AMP deaminase (AMPD2), Sus scrofa

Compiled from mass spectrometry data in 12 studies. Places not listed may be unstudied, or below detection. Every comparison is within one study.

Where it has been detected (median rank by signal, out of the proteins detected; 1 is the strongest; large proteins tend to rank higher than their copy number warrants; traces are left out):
- pituitary gland | no. 530 of 6400 (1 study)
- liver | no. 1100 of 5600 (1 study)
- cerebral cortex | no. 1200 of 4600 (1 study)
- endometrium | no. 1300 of 5100 (1 study)
- pancreatic ductal organoids | no. 1700 of 8300 (1 study)
- oocytes | no. 1100 of 1700 (1 study)
- caudate nucleus | no. 2100 of 5100 (1 study)
- pancreas | no. 2600 of 6500 (2 studies, 2500 to 2700)
- lung | no. 3000 of 6100 (1 study)
- lung | no. 2800 of 4600 (1 study)
- longissimus dorsi muscle | no. 3200 of 5100 (1 study)
- anterior pituitary cells | no. 3600 of 6400 (1 study)

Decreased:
- 6 months vs 0 months old, large-body Lijiang pigs, in longissimus dorsi muscle of large-body Lijiang pigs: quantified only in large 0 mo (n=3)